# TG 17:2_34:2

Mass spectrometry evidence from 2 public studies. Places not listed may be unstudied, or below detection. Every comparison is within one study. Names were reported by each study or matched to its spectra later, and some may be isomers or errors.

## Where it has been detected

blood plasma (Homo sapiens): 1 study
blood plasma (Mus musculus): 1 study

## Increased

long-chain triglyceride ketogenic diet vs control diet, in plasma of mice bearing A375 human melanoma xenografts: 1.6x (n=11)
long-chain triglyceride ketogenic diet vs control diet, in plasma of mice bearing WM3000 human melanoma xenografts: 2x (n=12)
long-chain triglyceride ketogenic diet vs control diet, in plasma of mice bearing WM47 human melanoma xenografts: 1.9x (n=7)